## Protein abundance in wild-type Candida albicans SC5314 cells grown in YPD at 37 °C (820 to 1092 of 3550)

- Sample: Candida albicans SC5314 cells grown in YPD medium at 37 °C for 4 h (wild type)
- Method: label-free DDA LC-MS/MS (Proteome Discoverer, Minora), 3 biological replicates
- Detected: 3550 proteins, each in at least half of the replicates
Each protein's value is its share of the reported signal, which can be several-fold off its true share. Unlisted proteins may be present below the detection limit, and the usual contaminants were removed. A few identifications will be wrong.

| rank | gene name | description | amount (ppm) |
| --- | --- | --- | --- |
| 820 | CaO19.12699 | Mitochondrial 54S ribosomal protein YmL13 | 130 |
| 821 | SPT5 | Transcription elongation factor SPT5 | 130 |
| 822 | NUO1 | Nuo1p | 130 |
| 823 | SOL3 | 6-phosphogluconolactonase-like protein | 130 |
| 824 | UTP8 | Utp8p | 120 |
| 825 | ARC19 | Actin-related protein 2/3 complex subunit 4 | 120 |
| 826 | PWP2 | SnoRNA-binding rRNA-processing protein | 120 |
| 827 | NCP1 | NADPH--cytochrome P450 reductase | 120 |
| 828 | RPN9 | Proteasome regulatory particle lid subunit | 120 |
| 829 | CDC11 | Septin CDC11 | 120 |
| 830 | CaO19.713 | Programmed cell death protein 5 | 120 |
| 831 | CAALFM_CR06070WA | Very-long-chain 3-oxoacyl-CoA reductase | 120 |
| 832 | ERG12 | Mevalonate kinase | 120 |
| 833 | CaO19.1338 | Maintenance of telomere capping protein 1 | 120 |
| 834 | DPB4 | DNA polymerase epsilon noncatalytic subunit | 120 |
| 835 | LPG20 | Aldo-keto reductase superfamily protein | 120 |
| 836 | PST1 | NAD(P)H quinone oxidoreductase PST1 | 120 |
| 837 | END3 | Actin cytoskeleton-regulatory complex protein END3 | 120 |
| 838 | TIM23 | Mitochondrial import inner membrane translocase subunit TIM23 | 120 |
| 839 | VMA4 | H(+)-transporting V1 sector ATPase subunit E | 120 |
| 840 | GLC3 | 1,4-alpha-glucan-branching enzyme | 120 |
| 841 | CAF20 | Cap-associated protein CAF20 | 120 |
| 842 | RBF1 | Transcription factor RBF1 | 120 |
| 843 | CaO19.2150 | Probable electron transfer flavoprotein subunit alpha | 120 |
| 844 | CAALFM_C103600WA | Dolichyl-diphosphooligosaccharide--protein glycosyltransferase subunit delta | 120 |
| 845 | HMT1 | Protein-arginine omega-N methyltransferase | 120 |
| 846 | BRE1 | E3 ubiquitin-protein ligase BRE1 | 120 |
| 847 | OST1 | Dolichyl-diphosphooligosaccharide--protein glycosyltransferase subunit 1 | 120 |
| 848 | URA6 | Uridylate kinase | 120 |
| 849 | SPE2 | S-adenosylmethionine decarboxylase proenzyme | 120 |
| 850 | DCN1 | Defective in cullin neddylation protein 1 | 120 |
| 851 | EMP70 | Transmembrane 9 superfamily member | 120 |
| 852 | GUK1 | Guanylate kinase | 120 |
| 853 | MDH3 | Malate dehydrogenase | 120 |
| 854 | VTC2 | Vacuolar transporter chaperone | 120 |
| 855 | MRPS35 | Mitochondrial 37S ribosomal protein MRPS35 | 120 |
| 856 | CaO19.1202 | Uncharacterized protein | 120 |
| 857 | CaO19.448 | Ubiquitin-binding protein | 120 |
| 858 | DCW1 | Mannan endo-1,6-alpha-mannosidase DCW1 | 120 |
| 859 | SKP1 | E3 ubiquitin ligase complex SCF subunit | 120 |
| 860 | TIF34 | Eukaryotic translation initiation factor 3 subunit I | 120 |
| 861 | CBP1 | Corticosteroid-binding protein | 120 |
| 862 | CNB1 | Calcineurin regulatory subunit | 120 |
| 863 | CDC12 | Septin | 110 |
| 864 | SUR7 | Protein SUR7 | 110 |
| 865 | APT1 | Adenine phosphoribosyltransferase | 110 |
| 866 | ARO7 | Chorismate mutase | 110 |
| 867 | RFA2 | Rfa2p | 110 |
| 868 | PUB1 | Uncharacterized protein | 110 |
| 869 | MSS116 | ATP-dependent RNA helicase MSS116, mitochondrial | 110 |
| 870 | LKH1 | Leucine aminopeptidase 2 | 110 |
| 871 | CaO19.4532 | Uncharacterized protein | 110 |
| 872 | CaO19.7310 | Meiotic sister chromatid recombination protein 1 | 110 |
| 873 | CaO19.3135 | UBX domain-containing protein | 110 |
| 874 | DDR48 | Stress protein DDR48 | 110 |
| 875 | CaO19.3611 | zf-CHCC domain-containing protein | 110 |
| 876 | MRPL1 | Mitochondrial 54S ribosomal protein MRPL1 | 110 |
| 877 | CaO19.5850 | mRNA-binding ribosome synthesis protein | 110 |
| 878 | PRE1 | Proteasome subunit beta | 110 |
| 879 | UTP4 | Utp4p | 110 |
| 880 | SSP120 | Uncharacterized protein | 110 |
| 881 | CaO19.2769 | Inhibitor I9 domain-containing protein | 110 |
| 882 | IFD6 | Ifd6p | 110 |
| 883 | QCR8 | Cytochrome b-c1 complex subunit 8, mitochondrial | 110 |
| 884 | ASR3 | Asr3p | 110 |
| 885 | RPL82 | Large ribosomal subunit protein eL8A | 110 |
| 886 | SPX5 | Peptidase_M24 domain-containing protein | 110 |
| 887 | RPS28B | Small ribosomal subunit protein eS28 | 110 |
| 888 | HBR1 | Adenylate kinase isoenzyme 6 homolog HBR1 | 110 |
| 889 | CaO19.6018 | Phospholipid:diacylglycerol acyltransferase | 110 |
| 890 | CAALFM_C106480CA | PRA1 family protein | 110 |
| 891 | MRPL19 | Mitochondrial 54S ribosomal protein YmL19 | 110 |
| 892 | PHM7 | Phm7p | 110 |
| 893 | RPN10 | Proteasome regulatory particle base subunit | 110 |
| 894 | SGN11 | RRM domain-containing protein | 110 |
| 895 | GPS1 | Glutathione peroxidase | 110 |
| 896 | CaO19.5759 | ATP-binding cassette transporter | 110 |
| 897 | PAF1 | Uncharacterized protein | 110 |
| 898 | AGE3 | Age3p | 110 |
| 899 | MRPL40 | Mitochondrial 54S ribosomal protein YmL40 | 110 |
| 900 | GDB1 | 4-alpha-glucanotransferase | 110 |
| 901 | FDH99 | Formate dehydrogenase | 110 |
| 902 | HMX1 | Hmx1p | 110 |
| 903 | SHP1 | Protein phosphatase regulator | 110 |
| 904 | DNM1 | Dynamin-related GTPase | 110 |
| 905 | MTR10 | Mtr10p | 110 |
| 906 | GRX3 | Monothiol glutaredoxin | 110 |
| 907 | CaO19.4089 | Co-chaperone | 110 |
| 908 | RPL37B | Large ribosomal subunit protein eL37 | 110 |
| 909 | ACB1 | Long-chain fatty acid transporter | 110 |
| 910 | CBF1 | Transcriptional regulator CBF1 | 110 |
| 911 | PSA1 |  | 110 |
| 912 | KES1 | Oxysterol-binding protein | 110 |
| 913 | RMD9 | RNA-binding protein RMD9, mitochondrial | 110 |
| 914 | CaJ7_0120 | Mitochondrial 37S ribosomal protein MRPS16 | 100 |
| 915 | HSP21 | Small heat shock protein 21 | 100 |
| 916 | UTP9 | Utp9p | 100 |
| 917 | RPT5 | Proteasome regulatory particle base subunit | 100 |
| 918 | CLC1 | Clathrin light chain | 100 |
| 919 | CaO19.1130 | Uncharacterized protein | 100 |
| 920 | CaO19.5689 | Coatomer subunit epsilon | 100 |
| 921 | CaO19.3635 | Uncharacterized protein | 100 |
| 922 | RPS30 | Small ribosomal subunit protein eS30 | 100 |
| 923 | SMI1 | Smi1p | 100 |
| 924 | RRB1 | Ribosome biosynthesis protein | 100 |
| 925 | CaO19.2954 | Uncharacterized protein | 100 |
| 926 | BFR2 | Protein BFR2 | 100 |
| 927 | RSM24 | 37S ribosomal protein S24, mitochondrial | 100 |
| 928 | GCF1 | Gcf1p | 100 |
| 929 | CaO19.4994 | Vesicular-fusion protein SEC18 | 100 |
| 930 | SCS2 | Phosphatidylinositol-binding protein | 100 |
| 931 | CaO19.7552 | U3 small nucleolar RNA-associated protein 14 | 100 |
| 932 | PAN6 | Pantoate--beta-alanine ligase | 100 |
| 933 | RVS167 | Regulator of cytoskeleton and endocytosis RVS167 | 100 |
| 934 | CaO19.1956 | Mitochondrial group I intron splicing factor CCM1 | 100 |
| 935 | MRP8 | Mrp8p | 100 |
| 936 | CaJ7_0047 | Uncharacterized protein | 100 |
| 937 | WWM1 | WW domain-containing protein | 100 |
| 938 | ENG1 | Glucan endo-1,3-beta-D-glucosidase 1 | 100 |
| 939 | SEC4 | Ras-related protein SEC4 | 100 |
| 940 | NPL4 | Nuclear protein localization protein 4 | 100 |
| 941 | CPS1 | Gly-Xaa carboxypeptidase | 100 |
| 942 | NIP7 | 60S ribosome subunit biogenesis protein NIP7 | 100 |
| 943 | MET13 | Methylenetetrahydrofolate reductase | 100 |
| 944 | CaO19.6757 | Glycerol 2-dehydrogenase (NADP(+)) | 99 |
| 945 | CaO19.3430 | Uncharacterized protein | 99 |
| 946 | ARP7 | Uncharacterized protein | 99 |
| 947 | MCM3 | DNA helicase | 99 |
| 948 | UBP10 | Ubiquitin-specific protease | 99 |
| 949 | MDM20 | Uncharacterized protein | 99 |
| 950 | CaO19.2673 | Smc5-Smc6 complex subunit | 98 |
| 951 | NDE1 | NADH-ubiquinone reductase (H(+)-translocating) | 98 |
| 952 | MSE1 | Glutamyl-tRNA synthetase | 98 |
| 953 | ICL1 | Isocitrate lyase | 97 |
| 954 | RSM7 | Mitochondrial 37S ribosomal protein RSM7 | 97 |
| 955 | TIM9 | Mitochondrial import inner membrane translocase subunit TIM9 | 97 |
| 956 | BGL2 | Glucan 1,3-beta-glucosidase BGL2 | 97 |
| 957 | YPT1 | Rab family GTPase | 96 |
| 958 | CYC8 | Transcription regulator | 96 |
| 959 | VMA10 | V-type proton ATPase subunit G | 96 |
| 960 | ENT3 | Ent3p | 96 |
| 961 | HAL21 | 3'(2'),5'-bisphosphate nucleotidase 1 | 96 |
| 962 | ARP2 | Actin-related protein 2 | 95 |
| 963 | TPS2 | Trehalose-phosphatase | 95 |
| 964 | CaO19.1544 | Uncharacterized protein | 95 |
| 965 | USO1 | Uso1p | 94 |
| 966 | MCA1 | Metacaspase-1 | 94 |
| 967 | ADE4 | Amidophosphoribosyltransferase | 94 |
| 968 | YAH1 | Adrenodoxin | 94 |
| 969 | SMC4 | Structural maintenance of chromosomes protein | 93 |
| 970 | CHS5 | Chitin biosynthesis protein CHS5 | 93 |
| 971 | OCA5 | Oxidant-induced cell-cycle arrest protein 5 | 93 |
| 972 | TOP2 | DNA topoisomerase 2 | 93 |
| 973 | FMP52 | Protein FMP52, mitochondrial | 92 |
| 974 | MGE1 | GrpE protein homolog | 92 |
| 975 | MDN1 | Midasin | 91 |
| 976 | HOM3 | Aspartokinase | 91 |
| 977 | ARC40 | Actin-related protein 2/3 complex subunit | 91 |
| 978 | CAP1 | AP-1-like transcription factor CAP1 | 91 |
| 979 | CaO19.6843 | SHNi-TPR domain-containing protein | 91 |
| 980 | MCM6 | DNA helicase | 91 |
| 981 | CBR1 | NADH-cytochrome b5 reductase 1 | 91 |
| 982 | SEC66 | Sec63 complex subunit | 91 |
| 983 | OST3 | Dolichyl-diphosphooligosaccharide--protein glycotransferase | 90 |
| 984 | DIP2 | SnoRNA-binding rRNA-processing protein | 90 |
| 985 | ASR2 | Asr2p | 90 |
| 986 | GLY12 | Threonine aldolase | 90 |
| 987 | ERV46 | Endoplasmic reticulum-Golgi intermediate compartment protein | 90 |
| 988 | CaO19.13643 | DUF2012 domain-containing protein | 89 |
| 989 | ADH7 | NADP-dependent alcohol dehydrogenase | 89 |
| 990 | RIP1 | Cytochrome b-c1 complex subunit Rieske, mitochondrial | 89 |
| 991 | HHT21 | Histone H3.1/H3.2 | 89 |
| 992 | PIM1 | Lon protease homolog, mitochondrial | 89 |
| 993 | GCV1 | Aminomethyltransferase | 89 |
| 994 | NUP159 | FG-nucleoporin | 89 |
| 995 | MSH2 | Mismatch repair ATPase | 89 |
| 996 | SVF1 | Ceramide-binding protein SVF1 | 89 |
| 997 | FZO1 | Mitofusin | 88 |
| 998 | ARP4 | Actin-related protein 4 | 88 |
| 999 | SSO2 | Protein transport protein SSO2 | 88 |
| 1000 | PST2 | NAD(P)H quinone oxidoreductase PST2 | 88 |
| 1001 | NAM7 | ATP-dependent RNA helicase | 88 |
| 1002 | ARD1 |  | 87 |
| 1003 | CDC53 | Cullin | 87 |
| 1004 | ATP19 | F1F0 ATP synthase subunit k | 87 |
| 1005 | UTR4 | Enolase-phosphatase E1 | 87 |
| 1006 | ALB1 | Ribosome biogenesis protein ALB1 | 87 |
| 1007 | SLR1 | Slr1p | 87 |
| 1008 | CaO19.7444 | TFIIH complex subunit | 87 |
| 1009 | CAALFM_C203880CA | Small nuclear ribonucleoprotein G | 87 |
| 1010 | ARG5 | Acetylglutamate kinase | 87 |
| 1011 | RPN7 | Proteasome regulatory particle lid subunit | 87 |
| 1012 | CaO19.8669 | Phosphoglycerate mutase | 86 |
| 1013 | PTC2 | Type 2C protein phosphatase | 86 |
| 1014 | KRE6 | Beta-glucan synthesis-associated protein | 86 |
| 1015 | RAD51 | DNA repair protein RAD51 homolog | 86 |
| 1016 | HAT2 | Histone acetyltransferase type B subunit 2 | 86 |
| 1017 | GAM1 | Glucoamylase 1 | 86 |
| 1018 | RGD2 | Uncharacterized protein | 86 |
| 1019 | BDH2 |  | 86 |
| 1020 | YKE2 | Tubulin-binding prefolding complex subunit | 86 |
| 1021 | CaJ7_0045 | Importin N-terminal domain-containing protein | 85 |
| 1022 | CaO19.9855 | NUC153 domain-containing protein | 84 |
| 1023 | PGA52 | Probable circularly permuted 1,3-beta-glucanase PGA52 | 84 |
| 1024 | ORC4 | Origin recognition complex subunit 4 | 84 |
| 1025 | GLN1 | Glutamine synthetase | 84 |
| 1026 | SXM1 | Importin N-terminal domain-containing protein | 84 |
| 1027 | SNF12 | SWIB domain-containing protein | 84 |
| 1028 | RET3 | Coatomer subunit zeta | 84 |
| 1029 | SCS7 | Ceramide very long chain fatty acid hydroxylase | 84 |
| 1030 | IMG2 | Mitochondrial 54S ribosomal protein IMG2 | 83 |
| 1031 | CaJ7_0441 | Proteinase B | 83 |
| 1032 | NOG1 | Nucleolar GTP-binding protein 1 | 83 |
| 1033 | CPR3 | Peptidyl-prolyl cis-trans isomerase | 83 |
| 1034 | MRPS28 | Mitochondrial 37S ribosomal protein MRPS28 | 83 |
| 1035 | CaO19.6979 | Protein MAM3 | 83 |
| 1036 | SNF4 | AMP-activated serine/threonine-protein kinase regulatory subunit | 83 |
| 1037 | RER1 | Protein RER1 | 83 |
| 1038 | SMF3 | Putative divalent metal ion transporter | 83 |
| 1039 | HOS3 | Histone deacetylase | 83 |
| 1040 | CHT3 | Chitinase 3 | 83 |
| 1041 | RMS1 | Ribosomal lysine N-methyltransferase 4 | 83 |
| 1042 | NSA1 | Ribosome biogenesis protein NSA1 | 83 |
| 1043 | COQ1 | Trans-hexaprenyltranstransferase | 82 |
| 1044 | ERP3 | GOLD domain-containing protein | 82 |
| 1045 | ERG3 | Delta(7)-sterol 5(6)-desaturase ERG3 | 82 |
| 1046 | TIM8 | Mitochondrial import inner membrane translocase subunit TIM8 | 82 |
| 1047 | CaJ7_0021 | ANK_REP_REGION domain-containing protein | 82 |
| 1048 | RBE1 | Repressed by EFG1 protein 1 | 82 |
| 1049 | MEX67 | mRNA export factor MEX67 | 81 |
| 1050 | CAALFM_C503700CA | Diphthine methyl ester synthase 2 | 81 |
| 1051 | DBP2 | ATP-dependent RNA helicase DBP2 | 81 |
| 1052 | TRM82 | tRNA (guanine-N(7)-)-methyltransferase non-catalytic subunit TRM82 | 81 |
| 1053 | OBPA | Oxysterol-binding protein-like protein OBPa | 81 |
| 1054 | MRPL17 | Mitochondrial 54S ribosomal protein YmL17/YmL30 | 81 |
| 1055 | SEC61 | Protein transport protein SEC61 subunit alpha | 80 |
| 1056 | OLE1 | Acyl-CoA desaturase | 80 |
| 1057 | NIT3 | Putative hydrolase | 79 |
| 1058 | FMP21 | Succinate dehydrogenase assembly factor 4, mitochondrial | 79 |
| 1059 | NOP15 | rRNA-binding ribosome biosynthesis protein | 79 |
| 1060 | GSF2 | Uncharacterized protein | 79 |
| 1061 | CaO19.4758 | 4Fe-4S ferredoxin-type domain-containing protein | 78 |
| 1062 | DBP3 | ATP-dependent RNA helicase DBP3 | 78 |
| 1063 | MRS6 | Rab proteins geranylgeranyltransferase component A | 78 |
| 1064 | TIM44 | Mitochondrial import inner membrane translocase subunit TIM44 | 78 |
| 1065 | SOU1 | Sorbose reductase SOU1 | 77 |
| 1066 | CaO19.13990 | Asparaginyl-tRNA synthetase | 77 |
| 1067 | CaO19.9238 | AAA family ATPase | 77 |
| 1068 | GBP2 | Single-stranded telomeric DNA-binding/mRNA-binding protein | 77 |
| 1069 | FRE30 | Fre30p | 77 |
| 1070 | CAALFM_C503400CA | Sm-like protein | 77 |
| 1071 | SEC12 | Guanine nucleotide-exchange factor SEC12 | 77 |
| 1072 | CaO19.8446 | Mediator of RNA polymerase II transcription subunit 1 | 77 |
| 1073 | CaO19.10020 | Peptide hydrolase | 77 |
| 1074 | TOM22 | Tom22p | 77 |
| 1075 | PRS5 | Ribose-phosphate diphosphokinase | 77 |
| 1076 | CaO19.2328 | Uncharacterized protein | 77 |
| 1077 | CaO19.6597 | Cyclin-D1-binding protein 1-like N-terminal domain-containing protein | 76 |
| 1078 | CaO19.12298 | WD_REPEATS_REGION domain-containing protein | 76 |
| 1079 | APN1 | DNA-(Apurinic or apyrimidinic site) lyase | 76 |
| 1080 | MAM33 | Mam33p | 76 |
| 1081 | DQD1 | Catabolic 3-dehydroquinase | 76 |
| 1082 | COQ4 | Ubiquinone biosynthesis protein COQ4, mitochondrial | 75 |
| 1083 | PDE2 | Phosphodiesterase | 75 |
| 1084 | CAALFM_C208160CA | Protein YOP1 | 75 |
| 1085 | SAS10 | rRNA-processing protein | 75 |
| 1086 | CaO19.8523 | PITH domain-containing protein | 75 |
| 1087 | PCT1 | Choline-phosphate cytidylyltransferase | 75 |
| 1088 | YBP1 | CAP1-binding-protein | 74 |
| 1089 | CaO19.4621 | Putative tubulin tyrosine ligase | 74 |
| 1090 | BBC1 | Bbc1p | 74 |
| 1091 | KEM1 | 5'-3' exoribonuclease 1 | 74 |
| 1092 | CBP6 | Uncharacterized protein | 74 |